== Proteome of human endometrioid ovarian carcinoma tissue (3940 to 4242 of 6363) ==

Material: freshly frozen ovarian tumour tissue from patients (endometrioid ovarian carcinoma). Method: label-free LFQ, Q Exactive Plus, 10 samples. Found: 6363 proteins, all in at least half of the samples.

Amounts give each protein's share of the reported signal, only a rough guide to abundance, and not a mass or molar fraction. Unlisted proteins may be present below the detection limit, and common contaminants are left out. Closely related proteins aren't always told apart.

AT-rich interactive domain-containing protein 1B (ARID1B) [Q8NFD5]: 9.5 ppm; Occludin (OCLN) [Q16625]: 9.5 ppm; Spectrin beta chain, erythrocytic (SPTB) [P11277]: 9.5 ppm; Zinc phosphodiesterase ELAC protein 2 (ELAC2) [Q9BQ52]: 9.5 ppm; Progranulin (GRN) [P28799]: 9.5 ppm; TBC1 domain family member 24 (TBC1D24) [Q9ULP9]: 9.5 ppm; Protein Hikeshi (HIKESHI) [Q53FT3]: 9.5 ppm; Probable thioesterase PNKD (PNKD) [Q8N490]: 9.5 ppm; CD276 antigen (CD276) [Q5ZPR3]: 9.5 ppm; Ensconsin (MAP7) [Q14244]: 9.5 ppm; Myotubularin-related protein 12 (MTMR12) [Q9C0I1]: 9.4 ppm; Zinc finger MYM-type protein 3 (ZMYM3) [Q14202]: 9.4 ppm; Transgelin-3 (TAGLN3) [Q9UI15]: 9.4 ppm; Engulfment and cell motility protein 2 (ELMO2) [Q96JJ3]: 9.4 ppm; ADP-ribosylation factor-like protein 2 (ARL2) [P36404]: 9.4 ppm; Large ribosomal subunit protein uL11m (MRPL11) [Q9Y3B7]: 9.4 ppm; Nexilin (NEXN) [Q0ZGT2]: 9.4 ppm; EKC/KEOPS complex subunit TPRKB (TPRKB) [Q9Y3C4]: 9.4 ppm; E3 ubiquitin-protein ligase RNF31 (RNF31) [Q96EP0]: 9.4 ppm; Protein PRRC2A (PRRC2A) [P48634]: 9.4 ppm; Mitochondrial import receptor subunit TOM5 homolog (TOMM5) [Q8N4H5]: 9.4 ppm; Equilibrative nucleoside transporter 1 (SLC29A1) [Q99808]: 9.4 ppm.
Ubiquitin carboxyl-terminal hydrolase 4 (USP4) [Q13107]: 9.4 ppm; Retinoblastoma-binding protein 5 (RBBP5) [Q15291]: 9.4 ppm; Integrator complex subunit 14 (INTS14) [Q96SY0]: 9.4 ppm; Transmembrane ascorbate-dependent reductase CYB561 (CYB561) [P49447]: 9.3 ppm; Alpha-aminoadipic semialdehyde synthase, mitochondrial (AASS) [Q9UDR5]: 9.3 ppm; Protein O-glucosyltransferase 1 (POGLUT1) [Q8NBL1]: 9.3 ppm; Pseudouridylate synthase TRUB1 (TRUB1) [Q8WWH5]: 9.3 ppm; tRNA (guanine(27)-N(2))-dimethyltransferase (TRMT1L) [Q7Z2T5]: 9.3 ppm; Calcium uptake protein 2, mitochondrial (MICU2) [Q8IYU8]: 9.3 ppm; Small ribosomal subunit protein uS10m (MRPS10) [P82664]: 9.3 ppm; Large ribosomal subunit protein uL2m (MRPL2) [Q5T653]: 9.3 ppm; Testis-expressed protein 264 (TEX264) [Q9Y6I9]: 9.3 ppm; Syndecan-1 (SDC1) [P18827]: 9.3 ppm; Sulfotransferase 1A4 (SULT1A4/SULT1A3) [P0DMN0]: 9.3 ppm; pre-mRNA 3' end processing protein WDR33 (WDR33) [Q9C0J8]: 9.3 ppm; Mitochondrial intermembrane space import and assembly protein 40 (CHCHD4) [Q8N4Q1]: 9.3 ppm; MAP7 domain-containing protein 1 (MAP7D1) [Q3KQU3]: 9.3 ppm; HIG1 domain family member 2A, mitochondrial (HIGD2A) [Q9BW72]: 9.3 ppm; Ras-related protein R-Ras2 (RRAS2) [P62070]: 9.3 ppm; HLA class I histocompatibility antigen, alpha chain E (HLA-E) [P13747]: 9.3 ppm; Protein SCAF11 (SCAF11) [Q99590]: 9.3 ppm; Mitotic spindle assembly checkpoint protein MAD1 (MAD1L1) [Q9Y6D9]: 9.2 ppm.
Pregnancy-specific beta-1-glycoprotein 9 (PSG9) [Q00887]: 9.2 ppm; Bis(5'-adenosyl)-triphosphatase ENPP4 (ENPP4) [Q9Y6X5]: 9.2 ppm; m-AAA protease-interacting protein 1, mitochondrial (MAIP1) [Q8WWC4]: 9.2 ppm; Zinc finger CCCH domain-containing protein 18 (ZC3H18) [Q86VM9]: 9.2 ppm; D-aminoacyl-tRNA deacylase 1 (DTD1) [Q8TEA8]: 9.2 ppm; Rhomboid domain-containing protein 2 (RHBDD2) [Q6NTF9]: 9.2 ppm; Ubiquinol-cytochrome c reductase complex assembly factor 2 (UQCC2) [Q9BRT2]: 9.2 ppm; Gamma-tubulin complex component 3 (TUBGCP3) [Q96CW5]: 9.2 ppm; DDB1- and CUL4-associated factor 7 (DCAF7) [P61962]: 9.2 ppm; Indoleamine 2,3-dioxygenase 1 (IDO1) [P14902]: 9.2 ppm; Guanine nucleotide-binding protein G(I)/G(S)/G(O) subunit gamma-10 (GNG10) [P50151]: 9.2 ppm; Delta-sarcoglycan (SGCD) [Q92629]: 9.2 ppm; Interferon regulatory factor 6 (IRF6) [O14896]: 9.2 ppm; Serine palmitoyltransferase 2 (SPTLC2) [O15270]: 9.2 ppm; Casein kinase I isoform delta (CSNK1D) [P48730]: 9.2 ppm; Nipped-B-like protein (NIPBL) [Q6KC79]: 9.2 ppm; Receptor-interacting serine/threonine-protein kinase 1 (RIPK1) [Q13546]: 9.1 ppm; Pterin-4-alpha-carbinolamine dehydratase 2 (PCBD2) [Q9H0N5]: 9.1 ppm; GPI-anchor transamidase (PIGK) [Q92643]: 9.1 ppm; NmrA-like family domain-containing protein 1 (NMRAL1) [Q9HBL8]: 9.1 ppm; Fatty-acid amide hydrolase 1 (FAAH) [O00519]: 9.1 ppm; E3 ubiquitin-protein ligase UBR1 (UBR1) [Q8IWV7]: 9.1 ppm.
Pre-mRNA-splicing factor 38A (PRPF38A) [Q8NAV1]: 9.1 ppm; Serine/threonine-protein kinase 38 (STK38) [Q15208]: 9.1 ppm; Platelet factor 4 (PF4/PF4V1) [P02776]: 9.1 ppm; Rho GTPase-activating protein 25 (ARHGAP25) [P42331]: 9.1 ppm; Replication termination factor 2 (RTF2) [Q9BY42]: 9.1 ppm; UAP56-interacting factor (FYTTD1) [Q96QD9]: 9.1 ppm; RAC-alpha serine/threonine-protein kinase (AKT1) [P31749]: 9.1 ppm; Vacuolar protein sorting-associated protein 26C (VPS26C) [O14972]: 9.1 ppm; Phosphatidylinositol 4-phosphate 3-kinase C2 domain-containing subunit alpha (PIK3C2A) [O00443]: 9.1 ppm; Chloride intracellular channel protein 2 (CLIC2) [O15247]: 9.1 ppm; BRISC and BRCA1-A complex member 1 (BABAM1) [Q9NWV8]: 9.1 ppm; Multimerin-2 (MMRN2) [Q9H8L6]: 9.1 ppm; Peroxisomal bifunctional enzyme (EHHADH) [Q08426]: 9 ppm; U3 small nucleolar RNA-associated protein 25 homolog (UTP25) [Q68CQ4]: 9 ppm; GH3 domain-containing protein (GHDC) [Q8N2G8]: 9 ppm; Glypican-1 (GPC1) [P35052]: 9 ppm; Mitochondrial import inner membrane translocase subunit Tim23 (TIMM23/TIMM23B) [O14925]: 9 ppm; Small subunit processome component 20 homolog (UTP20) [O75691]: 9 ppm; Trafficking protein particle complex subunit 4 (TRAPPC4) [Q9Y296]: 9 ppm; Protein bicaudal D homolog 1 (BICD1) [Q96G01]: 9 ppm; Vacuolar protein sorting-associated protein 33A (VPS33A) [Q96AX1]: 9 ppm; Ankyrin-2 (ANK2) [Q01484]: 9 ppm.
Ral GTPase-activating protein subunit alpha-2 (RALGAPA2) [Q2PPJ7]: 9 ppm; Centrosomal protein of 170 kDa (CEP170) [Q5SW79]: 9 ppm; Lysine-specific demethylase 2A (KDM2A) [Q9Y2K7]: 9 ppm; Large ribosomal subunit protein mL50 (MRPL50) [Q8N5N7]: 9 ppm; Large ribosomal subunit protein mL53 (MRPL53) [Q96EL3]: 9 ppm; Nucleolar complex protein 4 homolog (NOC4L) [Q9BVI4]: 9 ppm; Tetraspanin-13 (TSPAN13) [O95857]: 9 ppm; Probable E3 ubiquitin-protein ligase HECTD4 (HECTD4) [Q9Y4D8]: 9 ppm; Long-chain fatty acid transport protein 6 (SLC27A6) [Q9Y2P4]: 9 ppm; Phosphatidylinositol 4-kinase type 2-alpha (PI4K2A) [Q9BTU6]: 8.9 ppm; WD repeat-containing protein 81 (WDR81) [Q562E7]: 8.9 ppm; Pulmonary surfactant-associated protein D (SFTPD) [P35247]: 8.9 ppm; Receptor expression-enhancing protein 3 (REEP3) [Q6NUK4]: 8.9 ppm; Iron-sulfur cluster assembly factor IBA57, mitochondrial (IBA57) [Q5T440]: 8.9 ppm; Serpin B5 (SERPINB5) [P36952]: 8.9 ppm; WD repeat-containing protein 37 (WDR37) [Q9Y2I8]: 8.9 ppm; CWF19-like protein 1 (CWF19L1) [Q69YN2]: 8.9 ppm; SH2 domain-containing protein 4A (SH2D4A) [Q9H788]: 8.9 ppm; [Pyruvate dehydrogenase (acetyl-transferring)] kinase isozyme 1, mitochondrial (PDK1) [Q15118]: 8.8 ppm; Platelet endothelial cell adhesion molecule (PECAM1) [P16284]: 8.8 ppm; Negative elongation factor A (NELFA) [Q9H3P2]: 8.8 ppm; E3 ubiquitin-protein ligase BRE1A (RNF20) [Q5VTR2]: 8.8 ppm.
Myotubularin-related protein 5 (SBF1) [O95248]: 8.8 ppm; Arf-GAP with SH3 domain, ANK repeat and PH domain-containing protein 2 (ASAP2) [O43150]: 8.8 ppm; Nucleolar protein 3 (NOL3) [O60936]: 8.8 ppm; Pre-mRNA-splicing regulator WTAP (WTAP) [Q15007]: 8.8 ppm; Lysophospholipase-like protein 1 (LYPLAL1) [Q5VWZ2]: 8.8 ppm; Membrane-associated phosphatidylinositol transfer protein 1 (PITPNM1) [O00562]: 8.8 ppm; Spastin (SPAST) [Q9UBP0]: 8.8 ppm; Extracellular matrix protein 2 (ECM2) [O94769]: 8.8 ppm; Transmembrane protein 11, mitochondrial (TMEM11) [P17152]: 8.8 ppm; Pre-B-cell leukemia transcription factor 1 (PBX1) [P40424]: 8.8 ppm; E3 ubiquitin-protein ligase Itchy homolog (ITCH) [Q96J02]: 8.8 ppm; Biogenesis of lysosome-related organelles complex 1 subunit 1 (BLOC1S1) [P78537]: 8.7 ppm; Mothers against decapentaplegic homolog 3 (SMAD3) [P84022]: 8.7 ppm; Ubiquitin-conjugating enzyme E2 R2 (UBE2R2) [Q712K3]: 8.7 ppm; Dystonin (DST) [Q03001]: 8.7 ppm; Integrator complex subunit 13 (INTS13) [Q9NVM9]: 8.7 ppm; N-acetylgalactosamine kinase (GALK2) [Q01415]: 8.7 ppm; Solute carrier family 12 member 7 (SLC12A7) [Q9Y666]: 8.7 ppm; Spermatogenesis-defective protein 39 homolog (VIPAS39) [Q9H9C1]: 8.7 ppm; CD82 antigen (CD82) [P27701]: 8.7 ppm; Cytospin-A (SPECC1L) [Q69YQ0]: 8.7 ppm; Liprin-alpha-1 (PPFIA1) [Q13136]: 8.7 ppm.
Optic atrophy 3 protein (OPA3) [Q9H6K4]: 8.7 ppm; Rho guanine nucleotide exchange factor 12 (ARHGEF12) [Q9NZN5]: 8.7 ppm; E3 ubiquitin-protein ligase TRIM47 (TRIM47) [Q96LD4]: 8.7 ppm; Peptidyl-prolyl cis-trans isomerase-like 4 (PPIL4) [Q8WUA2]: 8.7 ppm; Major prion protein (PRNP) [P04156]: 8.7 ppm; Protein LSM14 homolog B (LSM14B) [Q9BX40]: 8.7 ppm; Structural maintenance of chromosomes protein 2 (SMC2) [O95347]: 8.6 ppm; Cytochrome P450 4X1 (CYP4X1) [Q8N118]: 8.6 ppm; Nuclear transcription factor Y subunit gamma (NFYC) [Q13952]: 8.6 ppm; Immunoglobulin lambda variable 1-40 (IGLV1-40) [P01703]: 8.6 ppm; Thiol S-methyltransferase TMT1B (TMT1B) [Q6UX53]: 8.6 ppm; Prefoldin subunit 4 (PFDN4) [Q9NQP4]: 8.6 ppm; Carboxypeptidase N catalytic chain (CPN1) [P15169]: 8.6 ppm; Zinc finger C3HC-type protein 1 (ZC3HC1) [Q86WB0]: 8.6 ppm; Dihydroorotate dehydrogenase (quinone), mitochondrial (DHODH) [Q02127]: 8.6 ppm; Terminal uridylyltransferase 7 (TUT7) [Q5VYS8]: 8.6 ppm; Small ribosomal subunit protein uS14m (MRPS14) [O60783]: 8.6 ppm; Major facilitator superfamily domain-containing protein 10 (MFSD10) [Q14728]: 8.6 ppm; Small ribosomal subunit protein uS17m (MRPS17) [Q9Y2R5]: 8.6 ppm; Clustered mitochondria protein homolog (CLUH) [O75153]: 8.6 ppm; Cytochrome c oxidase assembly factor 7 (COA7) [Q96BR5]: 8.6 ppm; Mucosa-associated lymphoid tissue lymphoma translocation protein 1 (MALT1) [Q9UDY8]: 8.6 ppm.
Large ribosomal subunit protein mL49 (MRPL49) [Q13405]: 8.6 ppm; ADP-ribose pyrophosphatase, mitochondrial (NUDT9) [Q9BW91]: 8.6 ppm; Caspase activity and apoptosis inhibitor 1 (CAAP1) [Q9H8G2]: 8.6 ppm; Small ribosomal subunit protein uS3m (MRPS24) [Q96EL2]: 8.6 ppm; LIM domain-containing protein 1 (LIMD1) [Q9UGP4]: 8.6 ppm; U3 small nucleolar RNA-associated protein 6 homolog (UTP6) [Q9NYH9]: 8.6 ppm; E3 ubiquitin-protein ligase RNF114 (RNF114) [Q9Y508]: 8.6 ppm; BRI3-binding protein (BRI3BP) [Q8WY22]: 8.5 ppm; Sigma non-opioid intracellular receptor 1 (SIGMAR1) [Q99720]: 8.5 ppm; Zinc finger MYM-type protein 4 (ZMYM4) [Q5VZL5]: 8.5 ppm; p21-activated protein kinase-interacting protein 1 (PAK1IP1) [Q9NWT1]: 8.5 ppm; D-2-hydroxyglutarate dehydrogenase, mitochondrial (D2HGDH) [Q8N465]: 8.5 ppm; CKLF-like MARVEL transmembrane domain-containing protein 4 (CMTM4) [Q8IZR5]: 8.5 ppm; Regulator of microtubule dynamics protein 2 (RMDN2) [Q96LZ7]: 8.5 ppm; Ribose-5-phosphate isomerase (RPIA) [P49247]: 8.5 ppm; Protein cholesin (CHLSN) [Q9BRJ6]: 8.5 ppm; Renin receptor (ATP6AP2) [O75787]: 8.5 ppm; Ubiquitin carboxyl-terminal hydrolase 11 (USP11) [P51784]: 8.5 ppm; GDP-fucose protein O-fucosyltransferase 2 (POFUT2) [Q9Y2G5]: 8.4 ppm; Eukaryotic translation initiation factor 2D (EIF2D) [P41214]: 8.4 ppm; CCR4-NOT transcription complex subunit 11 (CNOT11) [Q9UKZ1]: 8.4 ppm; Prostamide/prostaglandin F synthase (PRXL2B) [Q8TBF2]: 8.4 ppm.
Phostensin (PPP1R18) [Q6NYC8]: 8.4 ppm; Guanine nucleotide-binding protein G(I)/G(S)/G(O) subunit gamma-2 (GNG2) [P59768]: 8.4 ppm; DnaJ homolog subfamily B member 6 (DNAJB6) [O75190]: 8.4 ppm; Mitochondrial enolase superfamily member 1 (ENOSF1) [Q7L5Y1]: 8.4 ppm; Egl nine homolog 1 (EGLN1) [Q9GZT9]: 8.4 ppm; Vesicle transport protein USE1 (USE1) [Q9NZ43]: 8.4 ppm; Thioredoxin-related transmembrane protein 2 (TMX2) [Q9Y320]: 8.4 ppm; WD repeat domain phosphoinositide-interacting protein 3 (WDR45B) [Q5MNZ6]: 8.4 ppm; Insulin-like growth factor 1 receptor (IGF1R) [P08069]: 8.4 ppm; Queuine tRNA-ribosyltransferase accessory subunit 2 (QTRT2) [Q9H974]: 8.4 ppm; Nesprin-1 (SYNE1) [Q8NF91]: 8.4 ppm; Phosphatidylinositol 3-kinase regulatory subunit alpha (PIK3R1) [P27986]: 8.3 ppm; Intersectin-1 (ITSN1) [Q15811]: 8.3 ppm; Gasdermin-E (GSDME) [O60443]: 8.3 ppm; Apoptotic protease-activating factor 1 (APAF1) [O14727]: 8.3 ppm; Splicing factor 3B subunit 5 (SF3B5) [Q9BWJ5]: 8.3 ppm; Serine/threonine-protein phosphatase 6 regulatory ankyrin repeat subunit B (ANKRD44) [Q8N8A2]: 8.3 ppm; Ubiquitin-like protein NEDD8 (NEDD8) [Q15843]: 8.3 ppm; Immunoglobulin kappa variable 1-8 (IGKV1-8/IGKV1-9) [A0A0C4DH67]: 8.3 ppm; Rhotekin (RTKN) [Q9BST9]: 8.3 ppm; SPRY domain-containing protein 7 (SPRYD7) [Q5W111]: 8.3 ppm; WD repeat-containing protein 13 (WDR13) [Q9H1Z4]: 8.3 ppm.
Mitochondrial import inner membrane translocase subunit Tim8 A (TIMM8A) [O60220]: 8.3 ppm; Cell adhesion molecule CEACAM1 (CEACAM1) [P13688]: 8.3 ppm; Activating signal cointegrator 1 complex subunit 2 (ASCC2) [Q9H1I8]: 8.2 ppm; N-acylethanolamine-hydrolyzing acid amidase (NAAA) [Q02083]: 8.2 ppm; Collagen alpha-1(VIII) chain (COL8A1) [P27658]: 8.2 ppm; Mitochondrial Rho GTPase 1 (RHOT1) [Q8IXI2]: 8.2 ppm; Large ribosomal subunit protein uL23m (MRPL23) [Q16540]: 8.2 ppm; Serine/threonine-protein phosphatase 2A 56 kDa regulatory subunit gamma isoform (PPP2R5C) [Q13362]: 8.2 ppm; CGG triplet repeat-binding protein 1 (CGGBP1) [Q9UFW8]: 8.2 ppm; AT-rich interactive domain-containing protein 2 (ARID2) [Q68CP9]: 8.2 ppm; Alanyl-tRNA editing protein Aarsd1 (AARSD1) [Q9BTE6]: 8.2 ppm; Cleavage and polyadenylation specificity factor subunit 4 (CPSF4) [O95639]: 8.2 ppm; Gamma-parvin (PARVG) [Q9HBI0]: 8.2 ppm; Pleckstrin homology-like domain family B member 1 (PHLDB1) [Q86UU1]: 8.2 ppm; Ras-related protein Rab-8B (RAB8B) [Q92930]: 8.2 ppm; ADP-ribose glycohydrolase OARD1 (OARD1) [Q9Y530]: 8.2 ppm; 55 kDa erythrocyte membrane protein (MPP1) [Q00013]: 8.2 ppm; GA-binding protein alpha chain (GABPA) [Q06546]: 8.2 ppm; Ribosome-recycling factor, mitochondrial (MRRF) [Q96E11]: 8.2 ppm; Tetratricopeptide repeat protein 9C (TTC9C) [Q8N5M4]: 8.2 ppm; Lethal(2) giant larvae protein homolog 1 (LLGL1) [Q15334]: 8.2 ppm; U6 snRNA-associated Sm-like protein LSm5 (LSM5) [Q9Y4Y9]: 8.2 ppm.
Active breakpoint cluster region-related protein (ABR) [Q12979]: 8.2 ppm; Ribosomal protein eL22-like (RPL22L1) [Q6P5R6]: 8.2 ppm; Deoxycytidine kinase (DCK) [P27707]: 8.2 ppm; Ubiquitin carboxyl-terminal hydrolase 48 (USP48) [Q86UV5]: 8.1 ppm; Migration and invasion enhancer 1 (MIEN1) [Q9BRT3]: 8.1 ppm; Ubiquitin-conjugating enzyme E2 G2 (UBE2G2) [P60604]: 8.1 ppm; Receptor-type tyrosine-protein phosphatase epsilon (PTPRE) [P23469]: 8.1 ppm; Late secretory pathway protein AVL9 homolog (AVL9) [Q8NBF6]: 8.1 ppm; cGMP-dependent protein kinase 1 (PRKG1) [Q13976]: 8.1 ppm; Neuronal cell adhesion molecule (NRCAM) [Q92823]: 8.1 ppm; Tubulin-specific chaperone cofactor E-like protein (TBCEL) [Q5QJ74]: 8.1 ppm; Delta(24)-sterol reductase (DHCR24) [Q15392]: 8.1 ppm; Alpha-1,6-mannosyl-glycoprotein 2-beta-N-acetylglucosaminyltransferase (MGAT2) [Q10469]: 8.1 ppm; Golgi SNAP receptor complex member 1 (GOSR1) [O95249]: 8.1 ppm; Myelin basic protein (MBP) [P02686]: 8.1 ppm; Stromal membrane-associated protein 2 (SMAP2) [Q8WU79]: 8.1 ppm; Glutathione S-transferase theta-2B (GSTT2B/GSTT2) [P0CG30]: 8.1 ppm; Protein lifeguard 3 (TMBIM1) [Q969X1]: 8.1 ppm; Galactose-1-phosphate uridylyltransferase (GALT) [P07902]: 8.1 ppm; WD repeat-containing protein 70 (WDR70) [Q9NW82]: 8.1 ppm; Caspase-8 (CASP8) [Q14790]: 8.1 ppm; Amyloid beta A4 precursor protein-binding family B member 1-interacting protein (APBB1IP) [Q7Z5R6]: 8.1 ppm.
Low affinity immunoglobulin gamma Fc region receptor II-b (FCGR2B/FCGR2C) [P31994]: 8.1 ppm; C4b-binding protein beta chain (C4BPB) [P20851]: 8.1 ppm; U3 small nucleolar RNA-associated protein 4 homolog (UTP4) [Q969X6]: 8.1 ppm; Protein GOLM2 (GOLM2) [Q6P4E1]: 8.1 ppm; Peroxisomal ATPase PEX1 (PEX1) [O43933]: 8 ppm; Nucleolar protein 16 (NOP16) [Q9Y3C1]: 8 ppm; Charged multivesicular body protein 6 (CHMP6) [Q96FZ7]: 8 ppm; Large ribosomal subunit protein mL64 (GADD45GIP1) [Q8TAE8]: 8 ppm; Sialidase-1 (NEU1) [Q99519]: 8 ppm; Non-homologous end-joining factor 1 (NHEJ1) [Q9H9Q4]: 8 ppm; Large ribosomal subunit protein uL16m (MRPL16) [Q9NX20]: 8 ppm; Protein FAM50A (FAM50A) [Q14320]: 8 ppm; Cadherin-2 (CDH2) [P19022]: 8 ppm; Leydig cell tumor 10 kDa protein homolog (C19orf53) [Q9UNZ5]: 8 ppm; Sphingolipid delta(4)-desaturase DES1 (DEGS1) [O15121]: 8 ppm; Histone acetyltransferase p300 (EP300) [Q09472]: 8 ppm; Exosome complex component RRP43 (EXOSC8) [Q96B26]: 8 ppm; Long-chain fatty acid transport protein 2 (SLC27A2) [O14975]: 8 ppm; DBH-like monooxygenase protein 1 (MOXD1) [Q6UVY6]: 8 ppm; Macrosialin (CD68) [P34810]: 8 ppm; Angio-associated migratory cell protein (AAMP) [Q13685]: 8 ppm; Acidic fibroblast growth factor intracellular-binding protein (FIBP) [O43427]: 8 ppm.
DNA (cytosine-5)-methyltransferase 3A (DNMT3A) [Q9Y6K1]: 8 ppm; RNA-binding motif, single-stranded-interacting protein 1 (RBMS1) [P29558]: 7.9 ppm; THO complex subunit 7 (THOC7) [Q6I9Y2]: 7.9 ppm; Poly(A) RNA polymerase, mitochondrial (MTPAP) [Q9NVV4]: 7.9 ppm; Pre-mRNA-splicing factor ATP-dependent RNA helicase DHX16 (DHX16) [O60231]: 7.9 ppm; Transmembrane protein 70, mitochondrial (TMEM70) [Q9BUB7]: 7.9 ppm; Mitochondrial import receptor subunit TOM20 homolog (TOMM20) [Q15388]: 7.9 ppm; ADAMTS-like protein 1 (ADAMTSL1) [Q8N6G6]: 7.9 ppm; Pre-mRNA-splicing factor ISY1 homolog (ISY1) [Q9ULR0]: 7.9 ppm; Succinate dehydrogenase [ubiquinone] cytochrome b small subunit, mitochondrial (SDHD) [O14521]: 7.9 ppm; RNA polymerase-associated protein LEO1 (LEO1) [Q8WVC0]: 7.9 ppm; DNA-directed RNA polymerase II subunit RPB7 (POLR2G) [P62487]: 7.9 ppm; Metal cation symporter ZIP14 (SLC39A14) [Q15043]: 7.9 ppm; NF-kappa-B-repressing factor (NKRF) [O15226]: 7.9 ppm; Stromal membrane-associated protein 1 (SMAP1) [Q8IYB5]: 7.9 ppm; Protein DPCD (DPCD) [Q9BVM2]: 7.9 ppm; LIM and calponin homology domains-containing protein 1 (LIMCH1) [Q9UPQ0]: 7.9 ppm; Butyrophilin subfamily 3 member A3 (BTN3A3) [O00478]: 7.9 ppm; Zinc finger transcription factor Trps1 (TRPS1) [Q9UHF7]: 7.9 ppm; Mitogen-activated protein kinase 9 (MAPK9) [P45984]: 7.8 ppm; Diphosphomevalonate decarboxylase (MVD) [P53602]: 7.8 ppm; Serine/threonine-protein kinase 26 (STK26) [Q9P289]: 7.8 ppm.
Prenylated Rab acceptor protein 1 (RABAC1) [Q9UI14]: 7.8 ppm; Serine/threonine-protein phosphatase 6 regulatory subunit 1 (PPP6R1) [Q9UPN7]: 7.8 ppm; TRAF-type zinc finger domain-containing protein 1 (TRAFD1) [O14545]: 7.8 ppm; Syntaxin-binding protein 6 (STXBP6) [Q8NFX7]: 7.8 ppm; Methyl-CpG-binding domain protein 2 (MBD2) [Q9UBB5]: 7.8 ppm; Immunoglobulin heavy variable 3-15 (IGHV3-15) [A0A0B4J1V0]: 7.8 ppm; Glia maturation factor gamma (GMFG) [O60234]: 7.8 ppm; Thymidine kinase 2, mitochondrial (TK2) [O00142]: 7.8 ppm; YTH domain-containing protein 1 (YTHDC1) [Q96MU7]: 7.8 ppm; Tumor protein p53-inducible protein 11 (TP53I11) [O14683]: 7.8 ppm; Paralemmin-1 (PALM) [O75781]: 7.8 ppm; RNA-binding protein 27 (RBM27) [Q9P2N5]: 7.7 ppm; Receptor-type tyrosine-protein phosphatase alpha (PTPRA) [P18433]: 7.7 ppm; Origin recognition complex subunit 3 (ORC3) [Q9UBD5]: 7.7 ppm; E3 ubiquitin-protein ligase TRIM38 (TRIM38) [O00635]: 7.7 ppm; General transcription factor 3C polypeptide 3 (GTF3C3) [Q9Y5Q9]: 7.7 ppm; Ras association domain-containing protein 2 (RASSF2) [P50749]: 7.7 ppm.